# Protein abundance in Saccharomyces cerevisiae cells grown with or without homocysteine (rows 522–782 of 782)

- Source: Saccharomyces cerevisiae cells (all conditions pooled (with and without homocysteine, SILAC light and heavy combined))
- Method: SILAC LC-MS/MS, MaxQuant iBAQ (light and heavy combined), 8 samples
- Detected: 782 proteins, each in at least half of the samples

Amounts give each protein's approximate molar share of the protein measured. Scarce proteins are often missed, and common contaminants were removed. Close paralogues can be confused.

Rank	Gene	Description	Abundance (ppm)	Found in
522	NPL3	Serine/arginine (SR)-type shuttling mRNA binding protein NPL3	46	7/8
523	ADH5	Alcohol dehydrogenase 5	46	7/8
524	LSP1	Sphingolipid long chain base-responsive protein LSP1	45	6/8
525	GPX2	Glutathione peroxidase-like peroxiredoxin 2	45	6/8
526	RPA12	DNA-directed RNA polymerase I subunit RPA12	44	5/8
527	KRI1	Protein KRI1	44	8/8
528	SEC14	SEC14 cytosolic factor	44	6/8
529	FMP41	Oxaloacetate tautomerase FMP41, mitochondrial	44	7/8
530	BBC1	Myosin tail region-interacting protein MTI1	43	8/8
531	PIN3	[PSI+] inducibility protein 3	43	6/8
532	BNI5	Bud neck protein 5	43	8/8
533	GSH2	Glutathione synthetase GSH2	42	7/8
534	PHO3	Constitutive acid phosphatase	42	7/8
535	CAF16	CCR4-associated factor 16	42	7/8
536	PYP1	Polyol phosphate phosphatase PYP1	41	6/8
537	SCS2	Vesicle-associated membrane protein-associated protein SCS2	41	6/8
538	DOS2	Protein DOS2	41	8/8
539	MAE1	NAD-dependent malic enzyme, mitochondrial	41	7/8
540	SFA1	S-(hydroxymethyl)glutathione dehydrogenase	40	8/8
541	SCP160	Protein SCP160	40	6/8
542	REE1	Regulation of enolase protein 1	40	6/8
543	SSO2	Protein SSO2	40	7/8
544	PRC1	Carboxypeptidase Y	40	6/8
545	YBR053C	Uncharacterized protein YBR053C	40	8/8
546	TIF4631	Eukaryotic initiation factor 4F subunit p150	39	8/8
547	LSM5	LSM complex subunit LSM5	39	4/8
548	APA1	Protein APA1	39	7/8
549	TMA20	Translation machinery-associated protein 20	38	6/8
550	YHB1	Flavohemoprotein	38	6/8
551	LTP1	Low molecular weight phosphotyrosine protein phosphatase	37	4/8
552	GLC8	Protein GLC8	37	5/8
553	ESS1	Peptidyl-prolyl cis-trans isomerase ESS1	37	6/8
554	THR1	Homoserine kinase	35	6/8
555	PRX1	Peroxiredoxin PRX1, mitochondrial	35	6/8
556	GLY1	Low specificity L-threonine aldolase	35	6/8
557	YMR31	Alpha-ketoglutarate dehydrogenase subunit 4, mitochondrial	35	6/8
558	HPT1	Hypoxanthine-guanine phosphoribosyltransferase	34	7/8
559	BNA5	Kynureninase	34	7/8
560	SEC13	Protein transport protein SEC13	34	6/8
561	MIS1	C-1-tetrahydrofolate synthase, mitochondrial	34	7/8
562	KGD1	2-oxoglutarate dehydrogenase, mitochondrial	33	6/8
563	AAH1	Adenine deaminase	33	6/8
564	PEX19	Peroxisomal membrane protein import receptor PEX19	33	7/8
565	CDC20	APC/C activator protein CDC20	33	7/8
566	YOL098C	Uncharacterized protein YOL098C	33	7/8
567	TRM8	tRNA (guanine-N(7)-)-methyltransferase	32	6/8
568	RLI1	Translation initiation factor RLI1	32	6/8
569	MET14	Adenylyl-sulfate kinase	32	6/8
570	COX6	Cytochrome c oxidase subunit 6, mitochondrial	32	6/8
571	MDH3	Malate dehydrogenase, peroxisomal	32	6/8
572	GLK1	Glucokinase-1	32	7/8
573	SVF1	Ceramide-binding protein SVF1	32	5/8
574	PYC1	Pyruvate carboxylase 1	32	7/8
575	PRB1	Cerevisin	31	4/8
576	EMI2	Putative glucokinase-2	31	7/8
577	EBP2	rRNA-processing protein EBP2	31	8/8
578	YIL002W-A	Uncharacterized protein YIL002W-A	31	5/8
579	QRI1	UDP-N-acetylglucosamine pyrophosphorylase	31	7/8
580	FOL2	GTP cyclohydrolase 1	31	6/8
581	NOP1	rRNA 2'-O-methyltransferase fibrillarin	30	8/8
582	CTT1	Catalase T	30	7/8
583	SLA1	Actin cytoskeleton-regulatory complex protein SLA1	30	7/8
584	CDC48	Cell division control protein 48	29	7/8
585	DBP2	ATP-dependent RNA helicase DBP2	29	6/8
586	PWP1	Periodic tryptophan protein 1	29	6/8
587	NFU1	NifU-like protein, mitochondrial	28	8/8
588	GPH1	Glycogen phosphorylase	28	7/8
589	MTC1	Maintenance of telomere capping protein 1	28	7/8
590	NAS6	Probable 26S proteasome regulatory subunit p28	28	6/8
591	RDI1	Rho GDP-dissociation inhibitor	27	7/8
592	SHP1	UBX domain-containing protein 1	27	6/8
593	KGD2	Dihydrolipoyllysine-residue succinyltransferase component of 2-oxoglutarate dehydrogenase complex, mitochondrial	27	7/8
594	SEC4	Ras-related protein SEC4	27	6/8
595	POL30	Proliferating cell nuclear antigen	25	6/8
596	CIT2	Citrate synthase, peroxisomal	25	7/8
597	YJL068C	S-formylglutathione hydrolase	25	7/8
598	LSM4	LSM complex subunit LSM4	25	5/8
599	SUP35	Eukaryotic peptide chain release factor GTP-binding subunit	24	6/8
600	ATG42	Vacuolar serine-type carboxypeptidase ATG42	24	7/8
601	PDA1	Pyruvate dehydrogenase E1 component subunit alpha, mitochondrial	24	7/8
602	SSA4/SSA3	Heat shock protein SSA4	24	6/8
603	PCM1	Phosphoacetylglucosamine mutase	23	6/8
604	FES1	Hsp70 nucleotide exchange factor FES1	23	5/8
605	BUG1	Binder of USO1 and GRH1 protein 1	22	6/8
606	AIM21	Altered inheritance of mitochondria protein 21	22	8/8
607	NIF3	NGG1-interacting factor 3	21	6/8
608	PAR32	Protein PAR32	21	7/8
609	RTT102	Regulator of Ty1 transposition protein 102	21	5/8
610	GTT1	Glutathione S-transferase 1	21	7/8
611	INO1	Inositol-3-phosphate synthase	21	6/8
612	LSM7	LSM complex subunit LSM7	21	5/8
613	RPN12	26S proteasome regulatory subunit RPN12	20	5/8
614	BNA6	Nicotinate-nucleotide pyrophosphorylase [carboxylating]	20	4/8
615	RPC40	DNA-directed RNA polymerases I and III subunit RPAC1	20	7/8
616	PUS1	tRNA pseudouridine synthase 1	20	7/8
617	TUP1	General transcriptional corepressor TUP1	20	8/8
618	DTD1	D-aminoacyl-tRNA deacylase	20	5/8
619	COX4	Cytochrome c oxidase subunit 4, mitochondrial	19	4/8
620	HEM13	Oxygen-dependent coproporphyrinogen-III oxidase	19	6/8
621	SER2	Phosphoserine phosphatase	19	5/8
622	PTC2	Protein phosphatase 2C homolog 2	18	6/8
623	MAM33	Mitochondrial acidic protein MAM33	18	5/8
624	SUB1	RNA polymerase II transcriptional coactivator SUB1	18	6/8
625	GAR1	H/ACA ribonucleoprotein complex subunit GAR1	18	5/8
626	SUI2	Eukaryotic translation initiation factor 2 subunit alpha	18	5/8
627	AIM41	Altered inheritance of mitochondria protein 41, mitochondrial	18	5/8
628	ADH2	Alcohol dehydrogenase 2	18	4/8
629	DLD2	D-2-hydroxyglutarate--pyruvate transhydrogenase DLD2	18	6/8
630	SPA2	Protein SPA2	17	7/8
631	ARP2	Actin-related protein 2	17	6/8
632	ALT1	Alanine aminotransferase, mitochondrial	17	6/8
633	RPT1	26S proteasome regulatory subunit 7 homolog	17	7/8
634	YER010C	4-hydroxy-4-methyl-2-oxoglutarate aldolase	17	4/8
635	IAH1	Isoamyl acetate-hydrolyzing esterase	17	4/8
636	TPA1	Prolyl 3,4-dihydroxylase TPA1	17	6/8
637	DUR1,2	Urea amidolyase	17	6/8
638	VRP1	Verprolin	17	7/8
639	PNP1	Purine nucleoside phosphorylase	16	5/8
640	ATP3	ATP synthase subunit gamma, mitochondrial	16	5/8
641	CYC8	General transcriptional corepressor CYC8	16	8/8
642	SCL1	Proteasome subunit alpha type-1	16	5/8
643	GRX3	Monothiol glutaredoxin-3	15	6/8
644	LHP1	La protein homolog	15	6/8
645	GPM2	Phosphoglycerate mutase 2	15	7/8
646	YGR054W	Eukaryotic translation initiation factor 2A	15	5/8
647	HPA3	D-amino-acid N-acetyltransferase HPA3	15	4/8
648	YPR148C	Uncharacterized protein YPR148C	15	7/8
649	YFR006W	Uncharacterized peptidase YFR006W	15	6/8
650	APE4	Aspartyl aminopeptidase 4	15	7/8
651	RBK1	Ribokinase	14	5/8
652	TDA3	Putative oxidoreductase TDA3	14	5/8
653	ACH1	Acetyl-CoA hydrolase	14	6/8
654	DRE2	Fe-S cluster assembly protein DRE2	14	6/8
655	AIP1	Actin-interacting protein 1	14	4/8
656	CHS5	Chitin biosynthesis protein CHS5	14	7/8
657	LYS20	Homocitrate synthase, cytosolic isozyme	14	6/8
658	REB1	DNA-binding protein REB1	14	7/8
659	GPM3	Phosphoglycerate mutase 3	14	6/8
660	SCD6	Protein SCD6	14	6/8
661	DUT1	Deoxyuridine 5'-triphosphate nucleotidohydrolase	14	4/8
662	UBA1	Ubiquitin-activating enzyme E1 1	14	6/8
663	MRI1	Methylthioribose-1-phosphate isomerase	14	5/8
664	ACS2	Acetyl-coenzyme A synthetase 2	13	5/8
665	YFR016C	Uncharacterized protein YFR016C	13	7/8
666	PHO88	SRP-independent targeting protein 3	13	6/8
667	TIM13	Mitochondrial import inner membrane translocase subunit TIM13	13	5/8
668	RPT5	26S proteasome regulatory subunit 6A	13	6/8
669	TAN1	tRNA acetyltransferase TAN1	13	4/8
670	APD1	Actin patches distal protein 1	13	6/8
671	GUA1	GMP synthase [glutamine-hydrolyzing]	13	5/8
672	SRO9	RNA-binding protein SRO9	12	5/8
673	SFH5	Phosphatidylinositol transfer protein SFH5	12	6/8
674	NQM1	Transaldolase NQM1	12	5/8
675	SCW10	Probable family 17 glucosidase SCW10	12	4/8
676	YPT31	GTP-binding protein YPT31/YPT8	12	4/8
677	GLC3	1,4-alpha-glucan-branching enzyme	12	6/8
678	YMR196W	Uncharacterized protein YMR196W	11	8/8
679	PRS5	Ribose-phosphate pyrophosphokinase 5	11	6/8
680	LTV1	Protein LTV1	11	6/8
681	NMA111	Pro-apoptotic serine protease NMA111	11	7/8
682	YOR238W	Uncharacterized protein YOR238W	11	5/8
683	PAF1	RNA polymerase II-associated protein 1	11	7/8
684	TUM1	Thiosulfate sulfurtransferase TUM1	11	5/8
685	GSY2	Glycogen [starch] synthase isoform 2	11	5/8
686	SIT4	Serine/threonine-protein phosphatase PP1-1	10	4/8
687	RKI1	Ribose-5-phosphate isomerase	10	5/8
688	PRE3	Proteasome subunit beta type-1	9.9	4/8
689	TIF1	ATP-dependent RNA helicase eIF4A	9.8	5/8
690	NAT1	N-terminal acetyltransferase A complex subunit NAT1	9.8	6/8
691	RPG1	Eukaryotic translation initiation factor 3 subunit A	9.6	7/8
692	PAN1	Actin cytoskeleton-regulatory complex protein PAN1	9.4	6/8
693	SEC16	COPII coat assembly protein SEC16	9.3	7/8
694	MHT1	Homocysteine S-methyltransferase 1	9.2	5/8
695	PTC3	Protein phosphatase 2C homolog 3	9.1	5/8
696	RPA43	DNA-directed RNA polymerase I subunit RPA43	9	5/8
697	TOS1	Probable circularly permuted 1,3-beta-glucanase TOS1	9	4/8
698	SUB2	ATP-dependent RNA helicase SUB2	9	6/8
699	YBR056W	Uncharacterized glycosyl hydrolase YBR056W	8.8	5/8
700	CWH41	Mannosyl-oligosaccharide glucosidase	8.5	6/8
701	VPS4	Vacuolar protein sorting-associated protein 4	8.4	5/8
702	HSP104	Heat shock protein 104	8.3	6/8
703	AMD1	AMP deaminase	7.9	6/8
704	NTH1	Cytosolic neutral trehalase	7.8	6/8
705	SDS22	Protein phosphatase 1 regulatory subunit SDS22	7.5	4/8
706	HBT1	Protein HBT1	7.4	8/8
707	PPX1	Polyphosphatase	7.4	5/8
708	KEL3	Kelch repeat-containing protein 3	7.3	6/8
709	PRE6	Proteasome subunit alpha type-4	7.1	4/8
710	RHO5	GTP-binding protein RHO5	7	5/8
711	DCP2	m7GpppN-mRNA hydrolase	7	6/8
712	NUP60	Nucleoporin NUP60	6.8	5/8
713	DED1	ATP-dependent RNA helicase DED1	6.5	5/8
714	RNR1	Ribonucleoside-diphosphate reductase large chain 1	6.5	6/8
715	APN1	Apurinic-apyrimidinic endonuclease 1	6.4	4/8
716	RPO21	DNA-directed RNA polymerase II subunit RPB1	6.3	7/8
717	SSE2	Heat shock protein homolog SSE2	6.2	6/8
718	FUR1	Uracil phosphoribosyltransferase	6	4/8
719	CTS1	Endochitinase	6	4/8
720	ERG8	Phosphomevalonate kinase	5.9	4/8
721	ARG3	Ornithine carbamoyltransferase	5.8	5/8
722	PRS4	Ribose-phosphate pyrophosphokinase 4	5.8	5/8
723	MAS1	Mitochondrial-processing peptidase subunit beta	5.7	5/8
724	RUD3	GRIP domain-containing protein RUD3	5.7	6/8
725	SER33	D-3-phosphoglycerate dehydrogenase 2	5.6	6/8
726	LSB3/YSC84	LAS seventeen-binding protein 3	5.6	6/8
727	TOM70	Mitochondrial import receptor subunit TOM70	5.5	5/8
728	PUS7	Multisubstrate pseudouridine synthase 7	5.4	5/8
729	NUP57	Nucleoporin NUP57	5.2	5/8
730	LEO1	RNA polymerase-associated protein LEO1	5.1	6/8
731	SPE2	S-adenosylmethionine decarboxylase proenzyme	5.1	4/8
732	YBL036C	Pyridoxal phosphate homeostasis protein	5.1	4/8
733	FAA1	Long-chain-fatty-acid--CoA ligase 1	5	5/8
734	PET123	Small ribosomal subunit protein mS26	4.9	5/8
735	ARB1	ABC transporter ATP-binding protein ARB1	4.8	4/8
736	NET1	Nucleolar protein NET1	4.8	6/8
737	CAB2	Phosphopantothenate--cysteine ligase CAB2	4.7	5/8
738	FUN12	Eukaryotic translation initiation factor 5B	4.7	6/8
739	BUD14	Bud site selection protein 14	4.7	5/8
740	REG1	Resistance to glucose repression protein 1	4.6	5/8
741	GET3	ATPase GET3	4.6	4/8
742	GLO3	ADP-ribosylation factor GTPase-activating protein GLO3	4.5	4/8
743	YBL055C	Deoxyribonuclease Tat-D	4.5	5/8
744	RRB1	Ribosome assembly protein RRB1	4.4	4/8
745	NUP159	Nucleoporin NUP159	4.3	6/8
746	SOL4	6-phosphogluconolactonase 4	4.3	4/8
747	NOP7	Pescadillo homolog	4.1	5/8
748	RPT2	26S proteasome regulatory subunit 4 homolog	4.1	4/8
749	OLA1	Obg-like ATPase 1	3.9	5/8
750	MRPL3	Large ribosomal subunit protein mL44	3.8	6/8
751	TAF14	Transcription initiation factor TFIID subunit 14	3.8	4/8
752	ARP3	Actin-related protein 3	3.7	4/8
753	OM45	Mitochondrial outer membrane protein OM45	3.6	5/8
754	SEC27	Coatomer subunit beta'	3.6	6/8
755	AAP1	Alanine/arginine aminopeptidase	3.6	6/8
756	TMA108	Protein TMA108	3.4	5/8
757	CRH1	Congo red hypersensitive protein 1	3.4	4/8
758	INP53	Polyphosphatidylinositol phosphatase INP53	3.3	6/8
759	NMD3	60S ribosomal export protein NMD3	3	4/8
760	NOG1	Nucleolar GTP-binding protein 1	2.9	6/8
761	MYO5	Myosin-5	2.9	5/8
762	SLK19	Kinetochore protein SLK19	2.8	5/8
763	RPN1	26S proteasome regulatory subunit RPN1	2.8	5/8
764	STE23	A-factor-processing enzyme	2.5	7/8
765	TSL1	Trehalose synthase complex regulatory subunit TSL1	2.4	6/8
766	RPB2	DNA-directed RNA polymerase II subunit RPB2	2.4	4/8
767	SNQ2	Protein SNQ2	2.4	4/8
768	CDC3	Cell division control protein 3	2.3	5/8
769	RSM7	Small ribosomal subunit protein uS7m	2.2	4/8
770	DIS3	Exosome complex exonuclease DIS3	2.1	5/8
771	XKS1	Xylulose kinase	2	4/8
772	PTC7	Protein phosphatase 2C homolog 7, mitochondrial	1.9	4/8
773	URA2	Multifunctional protein URA2	1.9	5/8
774	YPT52	GTP-binding protein YPT52	1.8	4/8
775	GAS3	Probable 1,3-beta-glucanosyltransferase GAS3	1.8	4/8
776	CYM1	Presequence protease, mitochondrial	1.5	5/8
777	NUP1	Nucleoporin NUP1	1.4	6/8
778	SMY2	Protein SMY2	1.2	4/8
779	CLU1	Clustered mitochondria protein 1	1.1	4/8
780	ILV1	Threonine dehydratase, mitochondrial	1.1	4/8
781	ACC1	Acetyl-CoA carboxylase	0.72	4/8
782	KEL1	Kelch repeat-containing protein 1	0.65	4/8